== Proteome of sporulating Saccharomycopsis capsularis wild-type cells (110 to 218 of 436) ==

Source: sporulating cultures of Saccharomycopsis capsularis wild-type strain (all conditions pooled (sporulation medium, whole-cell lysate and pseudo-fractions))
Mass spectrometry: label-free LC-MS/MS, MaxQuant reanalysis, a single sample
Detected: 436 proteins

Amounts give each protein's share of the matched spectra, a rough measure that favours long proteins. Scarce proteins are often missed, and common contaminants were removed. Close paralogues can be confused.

Symbol,Name,Share (%)
DASC09_049320,"Threonine--tRNA ligase, cytoplasmic",0.23
DASC09_026100,"Fructose-1,6-bisphosphatase",0.23
DASC09_037790,ATP-dependent 6-phosphofructokinase,0.21
DASC09_002680,Polyadenylate-binding protein,0.21
DASC09_060970,UTP--glucose-1-phosphate uridylyltransferase,0.21
DASC09_023450,Proteasome core particle subunit beta 6,0.21
DASC09_044110,Deoxyhypusine synthase,0.21
DASC09_009890,Rab family GTPase,0.21
DASC09_000470,homocitrate synthase,0.21
DASC09_001290,GTP-binding nuclear protein,0.21
DASC09_049120,Aminopeptidase,0.21
DASC09_032560,Ribosomal 40S subunit protein S23A,0.21
DASC09_036160,Fimbrin,0.2
DASC09_040810,ATP-dependent RNA helicase eIF4A,0.2
DASC09_037070,GTP-binding protein RHO1,0.2
ALA1,Alanine--tRNA ligase,0.2
DASC09_035480,40S ribosomal protein S8,0.2
DASC09_044650,S1-like domain-containing protein,0.2
DASC09_056470,Isoleucine biosynthesis protein,0.2
DASC09_018710,Ribosomal 60S subunit protein L10,0.2
DASC09_039650,Ribosomal 60S subunit protein L5,0.2
DASC09_003420,Ribosomal 40S subunit protein S28B,0.2
OLA1,Obg-like ATPase 1,0.2
DASC09_031640,Nucleoside diphosphate kinase,0.2
DASC09_018370,Ribosomal 40S subunit protein S14A,0.2
DASC09_023840,Ribosomal 60S subunit protein L27A,0.2
DASC09_019920,Superoxide dismutase,0.2
DASC09_018380,Ribosomal 40S subunit protein S22A,0.2
DASC09_007020,60S ribosomal protein L13,0.2
DASC09_001560,Histone H4,0.2
DASC09_044290,"NADH dehydrogenase [ubiquinone] flavoprotein 1, mitochondrial",0.18
DASC09_026890,NADH:ubiquinone oxidoreductase 30kDa subunit domain-containing protein,0.18
DASC09_028670,Clathrin heavy chain,0.18
DASC09_011580,Adenylosuccinate lyase,0.18
DASC09_032430,26S proteasome regulatory subunit 8 homolog,0.18
DASC09_010120,T-complex protein 1 subunit zeta,0.18
DASC09_010790,Ribosomal 60S subunit protein L11B,0.18
DASC09_013730,Vacuolar protein sorting-associated protein 1,0.18
DASC09_048120,dihydroxy-acid dehydratase,0.18
DASC09_044980,Elongation factor Tu,0.18
DASC09_003940,Metallodipeptidase,0.18
DASC09_001900,S-adenosylmethionine synthase,0.16
DASC09_054680,Cytochrome c oxidase polypeptide II,0.16
DASC09_026570,Ribosomal 60S subunit protein L16A,0.16
DASC09_009320,Ribosomal 60S subunit protein L31A,0.16
DASC09_036560,proline--tRNA ligase,0.16
DASC09_042660,Uncharacterized protein,0.16
DASC09_051690,Phosphatidylinositol/phosphatidylcholine transfer protein,0.16
DASC09_052760,Aldehyde dehydrogenase (NAD(P)(+)),0.16
DASC09_013600,Multiprotein-bridging factor 1,0.16
DASC09_048840,L8,0.16
DASC09_003150,3-isopropylmalate dehydratase,0.16
DASC09_049550,Ssz1 protein,0.16
DASC09_009520,ATP synthase subunit gamma,0.16
DASC09_024030,Acetyl-coenzyme A synthetase,0.15
DASC09_019060,Proteasome core particle subunit alpha 2,0.15
DASC09_032740,Glutamate dehydrogenase,0.15
DASC09_019040,Cytochrome b5 heme-binding domain-containing protein,0.15
DASC09_018970,"Cytochrome c oxidase subunit 6, mitochondrial",0.15
DASC09_011110,NADPH dehydrogenase,0.15
DASC09_063930,Ribonucleoside-diphosphate reductase,0.15
DASC09_049880,26S proteasome regulatory subunit RPN2,0.15
DASC09_039890,Proteasome core particle subunit alpha 6,0.15
DASC09_022800,Hsp90 cochaperone,0.15
DASC09_024410,"NADH-ubiquinone oxidoreductase 78 kDa subunit, mitochondrial",0.15
DASC09_012370,S-(hydroxymethyl)glutathione dehydrogenase,0.15
DASC09_049470,Nucleolar protein 58,0.15
DASC09_038590,ATP-dependent RNA helicase,0.15
DASC09_015990,rRNA 2'-O-methyltransferase fibrillarin,0.15
DASC09_030610,Pyrimidine-specific carbamoyl phosphate synthase-aspartate carbamoyl transferase,0.15
DASC09_033390,"Isoleucine--tRNA ligase, cytoplasmic",0.15
PIM1,"Lon protease homolog, mitochondrial",0.15
DASC09_034210,Ribosomal protein L19,0.13
DASC09_057160,RP28,0.13
DASC09_022000,Multifunctional methyltransferase subunit trm112,0.13
DASC09_060710,ATP-dependent 6-phosphofructokinase,0.13
DASC09_034510,Chaperone ATPase,0.13
DASC09_029790,Translation initiation factor eIF5,0.13
DASC09_029500,GMP synthase [glutamine-hydrolyzing],0.13
DASC09_005420,Hsp10 protein,0.13
DASC09_021700,Septin,0.13
DASC09_057600,Actin,0.13
DASC09_037600,40S ribosomal protein S6,0.13
DASC09_017110,Eukaryotic translation initiation factor 2 subunit gamma,0.13
DASC09_032250,Histone H2A,0.13
DASC09_051840,Phosphotransferase,0.13
DASC09_049150,"Succinate dehydrogenase [ubiquinone] iron-sulfur subunit, mitochondrial",0.13
DASC09_002280,60S ribosomal protein L6,0.13
DASC09_008540,Mir1 protein,0.13
DASC09_010910,26S proteasome regulatory subunit 7 homolog,0.13
DASC09_036600,asparagine--tRNA ligase,0.13
DASC09_044010,glutamine--tRNA ligase,0.13
DASC09_051670,CTP synthase,0.13
DASC09_006180,Phospho-2-dehydro-3-deoxyheptonate aldolase,0.13
DASC09_052710,Sterol 24-C-methyltransferase,0.13
DASC09_049370,13 kDa ribonucleoprotein-associated protein,0.13
DASC09_053780,40S ribosomal protein S26,0.13
DASC09_056250,Heat shock protein 70,0.12
DASC09_014100,Arp2/3 complex 34 kDa subunit,0.12
DASC09_019800,Proteasome core particle subunit alpha 4,0.12
DASC09_022300,Bifunctional hydroxyacyl-CoA dehydrogenase/enoyl-CoA hydratase,0.12
DASC09_033450,40S ribosomal protein S25,0.12
DASC09_038540,Glutamine synthetase,0.12
DASC09_054460,Calmodulin,0.12
DASC09_044400,Large ribosomal subunit protein uL3,0.12
DASC09_041490,Proteasome core particle subunit alpha 3,0.12
DASC09_018660,Eukaryotic translation initiation factor 2A,0.12
LSM4,LSM complex subunit LSM4,0.12
DASC09_058000,Rab family GTPase,0.12